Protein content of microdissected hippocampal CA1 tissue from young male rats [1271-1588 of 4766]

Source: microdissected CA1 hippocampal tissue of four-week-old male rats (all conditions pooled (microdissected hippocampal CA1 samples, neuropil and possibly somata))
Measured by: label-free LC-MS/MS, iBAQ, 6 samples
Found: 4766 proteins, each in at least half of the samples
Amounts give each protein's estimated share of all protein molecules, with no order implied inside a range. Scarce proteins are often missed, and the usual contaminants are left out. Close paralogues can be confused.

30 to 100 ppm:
Ablim2 – Actin-binding LIM protein 2
Acot13 – Acyl-CoA thioesterase 13
Acsf2 – Medium-chain acyl-CoA ligase ACSF2, mitochondrial
Actbl2 – Actin, beta-like 2
Actn2 – Actinin alpha 2
Acyp1 – Acylphosphatase
Adam11 – ADAM metallopeptidase domain 11
Adam22 – ADAM metallopeptidase domain 22
Adam23 – ADAM metallopeptidase domain 23
Adissp – Adipose-secreted signaling protein
Agpat1 – 1-acyl-sn-glycerol-3-phosphate acyltransferase
Agpat3 – 1-acylglycerol-3-phosphate O-acyltransferase 3
Aifm1 – Apoptosis-inducing factor 1, mitochondrial
Ak5 – Adenylate kinase isoenzyme 5
Akr1b7 – Aldo-keto reductase family 1 member B7
Aldh1l1 – Cytosolic 10-formyltetrahydrofolate dehydrogenase
Alyref – Aly/REF export factor
Ap1b1 – AP-1 complex subunit beta-1
Ap1g1 – AP-1 complex subunit gamma
Apex1 – DNA repair nuclease/redox regulator APEX1
App – Amyloid-beta precursor protein
Arf4 – ADP-ribosylation factor 4
Arhgap1 – Rho GTPase activating protein 1
Arhgap44 – Rho GTPase-activating protein 44
Arhgef7 – Rho guanine nucleotide exchange factor 7
Arrb1 – Beta-arrestin-1
Asmtl – Acetylserotonin O-methyltransferase-like
Atad1 – Outer mitochondrial transmembrane helix translocase
Atad3a – ATPase family AAA domain-containing protein 3A
Atp6ap1 – V-type proton ATPase subunit S1
Bcl2l13 – Bcl2-like 13
Blmh – Bleomycin hydrolase
Bri3bp – Bri3 binding protein
C19h1orf198 – Similar to human chromosome 1 open reading frame 198
C2cd2l – RCG58016
Cab39 – Calcium binding protein 39
Cacnb1 – Voltage-dependent L-type calcium channel subunit beta-1
Camk4 – Calcium/calmodulin-dependent protein kinase type IV
Camkk1 – Calcium/calmodulin-dependent protein kinase kinase 1
Camkk2 – Calcium/calmodulin-dependent protein kinase kinase 2
Capn2 – Calpain-2 catalytic subunit
Capns1 – Calpain small subunit 1
Caprin1 – Caprin-1
Caskin1 – Caskin-1
Cdh2 – Cadherin-2
Cds2 – Phosphatidate cytidylyltransferase 2
Cdv3 – Protein CDV3 homolog
Cenpv – Centromere protein V
Chchd2
Chchd4 – Mitochondrial intermembrane space import and assembly protein 40
Chmp4b – Charged multivesicular body protein 4B
Chmp6 – Charged multivesicular body protein 6
Cldn11 – Claudin-11
Cnbp – CCHC-type zinc finger nucleic acid binding protein
Cnpy2 – Canopy FGF signaling regulator 2
Cops5 – COP9 signalosome complex subunit 5
Cops7a – COP9 signalosome subunit 7A
Crabp1 – Cellular retinoic acid-binding protein 1
Crat – Carnitine O-acetyltransferase
Crkl – Crk-like protein
Cse1l – Exportin-2
Ctnna1 – Catenin alpha-1
Ctnnd2 – Catenin delta 2
Cul3 – Cullin-3
Cyp46a1 – Cyp46a1 protein
Dad1 – Dolichyl-diphosphooligosaccharide--protein glycosyltransferase subunit DAD1
Dars1 – Aspartate--tRNA ligase, cytoplasmic
Ddx1 – ATP-dependent RNA helicase DDX1
Dgkb – Diacylglycerol kinase beta
Dgkg – Diacylglycerol kinase gamma
Dgkz – Diacylglycerol kinase zeta
Diras1 – DIRAS family GTPase 1
Dlgap1 – Disks large-associated protein 1
Dlgap3 – Disks large-associated protein 3
Dnajb11 – DnaJ homolog subfamily B member 11
Eif1a – Eukaryotic translation initiation factor 1A
Eif2s1 – Eukaryotic translation initiation factor 2 subunit 1
Eif3j – Eukaryotic translation initiation factor 3 subunit J
Eif4b – Eukaryotic translation initiation factor 4B
Elavl4 – ELAV-like protein 4
Elfn2 – Extracellular leucine-rich repeat and fibronectin type III domain containing 2
Elmo2 – Engulfment and cell motility 2
Epn2 – Epsin-2
Eprs1 – Bifunctional glutamate/proline--tRNA ligase
Eps15l1 – Epidermal growth factor receptor substrate 15-like 1
Ergic1 – Endoplasmic reticulum-Golgi intermediate compartment protein
Etfdh – Electron transfer flavoprotein-ubiquinone oxidoreductase, mitochondrial
Ewsr1 – RNA-binding protein EWS
Faim2 – Protein lifeguard 2
Fam136a – Protein FAM136A
Fgf12 – Fibroblast growth factor 12
Fhit – Bis(5'-adenosyl)-triphosphatase
Fkbp4 – Peptidyl-prolyl cis-trans isomerase FKBP4
Fkbp8 – Peptidyl-prolyl cis-trans isomerase FKBP8
Fkbpl – FK506-binding protein-like
G6pdx – Glucose-6-phosphate 1-dehydrogenase
Gabra1 – Gamma-aminobutyric acid receptor subunit alpha-1
Gabrb3 – Gamma-aminobutyric acid receptor subunit beta-3
Gars1 – Glycine--tRNA ligase
Gas7 – Growth arrest-specific protein 7
Gatd1 – Glutamine amidotransferase-like class 1 domain-containing protein 1
Gdpd1 – Lysophospholipase D GDPD1
Gfus – GDP-L-fucose synthase
Ggt7 – Glutathione hydrolase 7
Gmpr – GMP reductase 1
Gnai3 – Guanine nucleotide-binding protein G(i) subunit alpha-3
Gng13 – G protein subunit gamma 13
Grhpr – Glyoxylate reductase/hydroxypyruvate reductase
Gria3 – Glutamate receptor 3
Gyg1 – Glycogenin-1
H1-4 – Histone H1.4
H2az1 – Histone H2A.Z
Hgs – Hepatocyte growth factor-regulated tyrosine kinase substrate
Hmgcs1 – Hydroxymethylglutaryl-CoA synthase, cytoplasmic
Hmgn3 – High mobility group nucleosome-binding domain-containing protein 3
Hmox2 – Heme oxygenase 2
Hnrnpab – Heterogeneous nuclear ribonucleoprotein A/B
Hnrnpf – Heterogeneous nuclear ribonucleoprotein F
Hnrnpm – Heterogeneous nuclear ribonucleoprotein M
Hnrnpul2 – Heterogeneous nuclear ribonucleoprotein U-like 2
Homer3 – Homer protein homolog 3
Hp1bp3 – Heterochromatin protein 1-binding protein 3
Hsdl1 – Inactive hydroxysteroid dehydrogenase-like protein 1
Hyou1 – Hypoxia up-regulated protein 1
Iars2 – Isoleucine--tRNA ligase, mitochondrial
Ifi35
Ilf2 – Interleukin enhancer-binding factor 2
Iqgap2 – IQ motif containing GTPase activating protein 2
Irgq
Isoc1 – Isochorismatase domain-containing protein 1
Katnal2 – Katanin p60 ATPase-containing subunit A-like 2
Kbtbd11 – Kelch repeat and BTB domain containing 11
Kcna2 – Potassium voltage-gated channel subfamily A member 2
Kcnd2 – A-type voltage-gated potassium channel KCND2
Khdrbs3 – KH domain-containing, RNA-binding, signal transduction-associated protein 3
Kif21a – Kinesin-like protein
Kit – Tyrosine-protein kinase receptor
Lap3 – Cytosol aminopeptidase
Lmna – Lamin A/C
Lmnb1 – Lamin-B1
LOC681355
Lonp1 – Lon protease homolog, mitochondrial
Lrpap1 – Alpha-2-macroglobulin receptor-associated protein
Lrpprc – Leucine-rich PPR motif-containing protein, mitochondrial
Lrrc47 – Leucine rich repeat containing 47
Lrrc57 – Leucine-rich repeat-containing protein 57
Lsm3 – U6 snRNA-associated Sm-like protein LSm3
Madd – MAP kinase-activating death domain protein
Manf – Mesencephalic astrocyte-derived neurotrophic factor
Mark2 – Serine/threonine-protein kinase MARK2
Mat2a – S-adenosylmethionine synthase isoform type-2
Mat2b – Methionine adenosyltransferase 2 subunit beta
Mcee – Methylmalonyl CoA epimerase
Mink1 – non-specific serine/threonine protein kinase
Mlf2 – Myeloid leukemia factor 2
Mlst8 – Target of rapamycin complex subunit LST8
Mpc1 – Mitochondrial pyruvate carrier 1
Mpi – Mannose-6-phosphate isomerase
Mras – Ras-related protein M-Ras
Mri1 – Methylthioribose-1-phosphate isomerase
Mrpl12 – Large ribosomal subunit protein bL12m
Mtch1 – Mitochondrial carrier homolog 1
Mtcl3 – MTCL family member 3
Mtfr1l – Mitochondrial fission regulator 1-like
Mtmr1 – phosphatidylinositol-3,5-bisphosphate 3-phosphatase
Mtx2 – Metaxin 2
Myef2 – Myelin expression factor 2
Myh9 – Myosin-9
Myl3 – Myosin light chain 3
Nckipsd – NCK interacting protein with SH3 domain
Ndufv3 – MIPP65
Nfu1 – NFU1 iron-sulfur cluster scaffold homolog, mitochondrial
Nova2 – NOVA alternative splicing regulator 2
Nrxn1 – Neurexin-1
Ntrk2 – BDNF/NT-3 growth factors receptor
Nudcd3 – NudC domain-containing protein 3
Nudt11 – Diphosphoinositol polyphosphate phosphohydrolase 3-alpha
Nudt9 – ADP-ribose pyrophosphatase, mitochondrial
Palm2
Pals2 – Protein associated with LIN7 2, MAGUK p55 family member
Pam – Peptidylglycine alpha-amidating monooxygenase
Pck2 – Phosphoenolpyruvate carboxykinase [GTP], mitochondrial
Pclo – Protein piccolo
Pde6d – Retinal rod rhodopsin-sensitive cGMP 3',5'-cyclic phosphodiesterase subunit delta
Pdpk1 – 3-phosphoinositide-dependent protein kinase 1
Pdxk – Pyridoxal kinase
Pepd – Xaa-Pro dipeptidase
Pex19 – Peroxisomal biogenesis factor 19
Pex5l – PEX5-related protein
Pgp – Glycerol-3-phosphate phosphatase
Picalm – Phosphatidylinositol binding clathrin assembly protein
Pkia – cAMP-dependent protein kinase inhibitor alpha
Plpbp – Pyridoxal phosphate homeostasis protein
Plxna1
Pnpo – Pyridoxine-5'-phosphate oxidase
Ppm1h – Protein phosphatase 1H
Ppp1cc – Serine/threonine-protein phosphatase PP1-gamma catalytic subunit
Ppp6c – Serine/threonine-protein phosphatase 6 catalytic subunit
Ppt1 – Palmitoyl-protein thioesterase 1
Prep – Prolyl endopeptidase
Prickle2
Prkar1b – cAMP-dependent protein kinase type I-beta regulatory subunit
Prmt1 – Protein arginine N-methyltransferase 1
Prune1 – Exopolyphosphatase PRUNE1
Psd – PH and SEC7 domain-containing protein 1
Psip1 – PC4 and SFRS1-interacting protein
Psmd12 – 26S proteasome non-ATPase regulatory subunit 12
Psmd7 – Proteasome 26S subunit, non-ATPase 7
Psmd8 – 26S proteasome non-ATPase regulatory subunit 8
Psmd9 – 26S proteasome non-ATPase regulatory subunit 9
Pspc1 – Paraspeckle component 1
Ptbp2 – Polypyrimidine tract-binding protein 2
Ptn – Pleiotrophin
Ptpn11 – Tyrosine-protein phosphatase non-receptor type 11
Purg – Purine-rich element binding protein G
Rab12 – Ras-related protein Rab-12
Rab4b – Ras-related protein Rab-4B
Rab8a – Ras-related protein Rab-8A
Rabggta – Geranylgeranyl transferase type-2 subunit alpha
Rabif – Guanine nucleotide exchange factor MSS4
Rap1gap – Rap1 GTPase-activating protein
Rap2a – RCG36947
Rapgef2 – Rap guanine nucleotide exchange factor 2
Rars1 – Arginine--tRNA ligase, cytoplasmic
Rbbp7 – Histone-binding protein RBBP7
Rbm14 – RNA-binding protein 14
Rbmx – RNA-binding motif protein, X chromosome
Rbp1 – Retinol-binding protein 1
Relch – RAB11-binding protein RELCH
Rexo2 – Oligoribonuclease, mitochondrial
Rgs14 – Regulator of G-protein signaling 14
Rhog – Rho-related GTP-binding protein RhoG
Rhot1 – Mitochondrial Rho GTPase
Rims1 – Regulating synaptic membrane exocytosis protein 1
Rnf126 – E3 ubiquitin-protein ligase RNF126
Rnf7 – cullin-RING-type E3 NEDD8 transferase
Rock2 – Rho-associated protein kinase 2
Rpl35a – Large ribosomal subunit protein eL33
Rps24 – Small ribosomal subunit protein eS24
Rras2 – RAS related 2
Ruvbl1 – RuvB-like 1
Sbf1 – SET binding factor 1
Sccpdh – Saccharopine dehydrogenase-like oxidoreductase
Scg5 – Neuroendocrine protein 7B2
Scn2a – Sodium channel protein type 2 subunit alpha
Scn3b – Sodium channel regulatory subunit beta-3
Scp2 – Sterol carrier protein 2
Scrg1 – Scrapie-responsive protein 1
Sdcbp – Syntenin-1
Sdf2 – Stromal cell derived factor 2
Sdhd – Succinate dehydrogenase [ubiquinone] cytochrome b small subunit, mitochondrial
Sec23a – Protein transport protein SEC23
Sec31a – Protein transport protein Sec31A
Sh3gl3 – Endophilin-A3
Sh3glb1 – Endophilin-B1
Shank2 – SH3 and multiple ankyrin repeat domains protein 2
Shank3 – SH3 and multiple ankyrin repeat domains protein 3
Shisa7 – Shisa family member 7
Sirt5 – NAD-dependent protein deacylase sirtuin-5, mitochondrial
Slc24a2 – Sodium/potassium/calcium exchanger 2
Slc25a20 – Mitochondrial carnitine/acylcarnitine carrier protein
Slc25a46 – Mitochondrial outer membrane protein SLC25A46
Slc6a7 – Sodium-dependent proline transporter
Slc7a5 – Large neutral amino acids transporter small subunit 1
Slirp – SRA stem-loop-interacting RNA-binding protein, mitochondrial
Smap2 – Smap2 protein
Smpdl3b – Acid sphingomyelinase-like phosphodiesterase
Snrpc – U1 small nuclear ribonucleoprotein C
Snu13 – NHP2-like protein 1
Snx2 – Sorting nexin-2
Snx27 – Sorting nexin-27
Spr – Sepiapterin reductase
Srgap3 – SLIT-ROBO Rho GTPase-activating protein 3
Ssr4 – Translocon-associated protein subunit delta
Stk24 – Serine/threonine-protein kinase 24
Strn3 – Striatin-3
Stub1 – E3 ubiquitin-protein ligase CHIP
Stx6 – Syntaxin-6
Sult4a1 – Sulfotransferase 4A1
Svip – Small VCP/p97-interacting protein
Syncrip – Heterogeneous nuclear ribonucleoprotein Q
Tbc1d10b – TBC1 domain family, member 10b
Tbc1d24 – TBC1 domain family member 24
Tecpr1 – Tectonin beta-propeller repeat-containing protein 1
Timm10 – Mitochondrial import inner membrane translocase subunit Tim10
Timm50 – Mitochondrial import inner membrane translocase subunit TIM50
Timm8b – Mitochondrial import inner membrane translocase subunit Tim8 B
Tiprl – TIP41-like protein
Tln2 – Talin 2
Tmco1 – Calcium load-activated calcium channel
Tmed7 – Transmembrane emp24 domain-containing protein 7
Tmem263 – RGD1563325 protein
Tmem33 – Transmembrane protein 33
Tmx4 – Thioredoxin-related transmembrane protein 4
Tomm34 – Mitochondrial import receptor subunit TOM34
Tomm6
Tprg1l – Tumor protein p63-regulated gene 1-like protein
Trap1 – Heat shock protein 75 kDa, mitochondrial
Trappc3 – Trafficking protein particle complex subunit 3
Trim28 – Transcription intermediary factor 1-beta
Trim3 – Tripartite motif-containing protein 3
Tsc22d1 – TSC22 domain family protein 1
Tsg101 – Tumor susceptibility gene 101 protein
Tsr2 – Pre-rRNA-processing protein TSR2 homolog
Tstd3 – Thiosulfate sulfurtransferase like domain containing 3
Ube2i – SUMO-conjugating enzyme UBC9
Ube2o – Ubiquitin-conjugating enzyme E2O
Ubl4a – Ubiquitin-like protein 4A
Ufc1 – Ubiquitin-fold modifier-conjugating enzyme 1
Usp9x – Ubiquitin carboxyl-terminal hydrolase
Vim – Vimentin
Vps26a – Vacuolar protein sorting-associated protein 26A
Vti1b – Vesicle transport through interaction with t-SNAREs homolog 1B
Wasf3 – Wiskott-Aldrich syndrome protein family member
Wasl – Actin nucleation-promoting factor WASL
Yars1 – Tyrosine--tRNA ligase, cytoplasmic
Yjefn3 – YjeF N-terminal domain containing 3
Znrd2 – Zinc ribbon domain containing 2